**VDAC1, Non-selective voltage-gated ion channel VDAC1 in Felis catus**

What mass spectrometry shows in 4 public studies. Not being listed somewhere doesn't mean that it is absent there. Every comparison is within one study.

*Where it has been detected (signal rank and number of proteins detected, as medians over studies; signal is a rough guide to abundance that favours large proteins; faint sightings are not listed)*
- skeletal muscle [#120 of 2100 (1 study)]
- oocytes [#180 of 3200 (1 study)]
- heart [#99 of 530 (1 study)]
- connective tissue [#740 of 1800 (1 study)]
- blood serum [#730 of 1600 (1 study)]